# LPC 15-MHDA

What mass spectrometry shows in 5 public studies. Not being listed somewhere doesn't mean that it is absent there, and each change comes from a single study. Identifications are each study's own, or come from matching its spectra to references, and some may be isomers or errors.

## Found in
blood plasma (Mus musculus)	2 studies
HT-1080 cells (Homo sapiens)	1 study
heart (Mus musculus)	1 study
heart ventricle (Mus musculus)	1 study

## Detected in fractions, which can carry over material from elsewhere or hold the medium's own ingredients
skeletal muscle, mitochondria (Homo sapiens)	1 study
kidney cortex, mitochondria (Rattus norvegicus)	1 study